== Anionic phospholipids and sulfatides in cerebrum of female control mice ==

Cerebrum was taken from female Cre-negative CST-floxed mice, which serve as controls in a study of adult-onset sulfatide deficiency. Lipids were extracted and analysed by shotgun lipidomics in negative ion mode on a high-resolution instrument. This mode detects phosphatidylserine (PS), phosphatidylinositol (PI), phosphatidic acid (PA), phosphatidylglycerol (PG), cardiolipin (CL), bis(monoacylglycero)phosphate (BMP) and sulfatides, which are listed as SHexCer.

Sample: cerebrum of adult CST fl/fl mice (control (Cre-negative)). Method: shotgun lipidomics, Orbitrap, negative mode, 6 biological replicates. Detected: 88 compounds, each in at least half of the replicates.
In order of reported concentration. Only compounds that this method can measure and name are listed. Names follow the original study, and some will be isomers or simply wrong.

1. PS 18:0_22:6
2. PS 18:0_18:1
3. SHexCer 18:1;O2/24:1
4. PI 18:0_20:4
5. PI 16:0_18:1
6. PS 18:0_20:4
7. PS 18:0_18:2
8. PS 20:0_20:4 or PS 18:0_22:4
9. SHexCer 18:1;O2/25:0 or SHexCer 18:1;O2/24:1;O
10. SHexCer 18:1;O2/22:0;O
11. SHexCer 18:1;O2/24:0;O
12. SHexCer 18:1;O2/24:0
13. PA 16:0_18:1
14. PA 18:0_18:1
15. PS 18:0_20:1
16. CL 18:2_18:2_18:2_22:5 or CL 18:1_18:2_18:2_22:6
17. CL 18:2_18:2_20:2_22:6 or CL 18:1_18:2_20:3_22:6
18. PS 16:0_18:1
19. CL 18:1_18:1_18:1_18:1
20. PI 16:0_20:4
21. PI 18:1_20:4
22. CL 18:1_18:2_18:2_20:2
23. CL 20:4/18:2/18:1/16:0 or CL 20:4/18:1/18:1/16:1
24. CL 22:6_18:1_18:1_18:1 or CL 20:4_20:3_18:1_18:1
25. PG 16:0/18:1
26. CL 18:2_18:2_18:2_20:2
27. PS 18:1_22:6
28. CL 72:5
29. CL 18:2_18:2_18:2_20:4
30. CL 18:2_18:2_20:3_22:6
31. CL 18:2_18:1_18:1_18:1
32. CL 20:4_20:4_18:1_18:1
33. PA 18:0_20:4
34. SHexCer 18:1;O2/24:2
35. PS 20:0_20:1 or PS 18:0_22:1
36. PS 20:0_20:2 or PS 18:0_22:2
37. PS 18:0_20:2
38. PA 18:0_18:2 or PA 18:1_18:1
39. BMP 22:6_22:6
40. CL 18:1/18:1/18:1/16:1 or CL 18:2/18:1/18:1/16:0
41. SHexCer 18:1;O2/23:0
42. PS 22:6_22:6
43. SHexCer 18:1;O2/25:1
44. CL 20:4/18:2/18:1/16:1
45. PS 20:0_22:2
46. PI 18:0_18:1
47. PS 18:1_20:4
48. SHexCer 18:1;O2/22:1;O
49. CL 18:2_18:2_20:4_22:6
50. PG 18:0/18:1
51. PG 18:1/18:1
52. PI 18:0_22:6
53. PS 20:0_22:1
54. CL 18:2_18:2_16:1_22:6
55. CL 20:4_20:4_22:6_22:5 or CL 18:2_22:6_22:6_22:5
56. BMP 18:0_20:4
57. PS 18:2_20:4
58. PI P-18:0/20:4
59. CL 18:2_18:2_20:1_22:6 or CL 18:1_18:2_20:2_22:6
60. PS 20:0_22:4
61. CL 16:1_18:2_18:2_18:2
62. PG 18:2/18:2
63. CL 18:2_18:2_22:6_22:6
64. PG 16:0/16:0
65. PA 16:0_16:0
66. CL 20:4/18:1/16:1/16:0 or CL 18:2/18:2/18:1/16:1
67. PA 18:0_20:2
68. PA 18:0_20:1
69. SHexCer 18:1;O2/25:1;O
70. PI 16:0_18:2
71. BMP 20:4_22:6
72. SHexCer 18:1;O2/24:2;O
73. PA 18:0_22:4
74. PS 20:1_22:6
75. CL 18:2_18:3_20:4_22:6
76. PI 18:0_18:2
77. PI 16:0/16:0
78. PA 16:0_18:2
79. BMP 18:1_20:4
80. PA 16:0_16:1
81. BMP 18:1_22:6
82. PI 18:0_22:4
83. BMP 18:2_20:4 or BMP 16:0_22:6
84. PI 16:0_16:1
85. PI 18:1_22:6
86. MLCL 18:1_18:1_18:1
87. MLCL 18:1_18:1_22:6
88. MLCL 18:2_18:2_20:3 or MLCL 18:2_18:1_20:4	found in 4 of 6

PS 18:0/22:6 ranks highest, in keeping with the docosahexaenoate-rich neuronal membranes of grey matter, followed by PS 18:0/18:1. Sulfatides with very long 24:0 and 24:1 chains and their hydroxylated forms are also prominent, reflecting myelin. Cardiolipins mark mitochondria.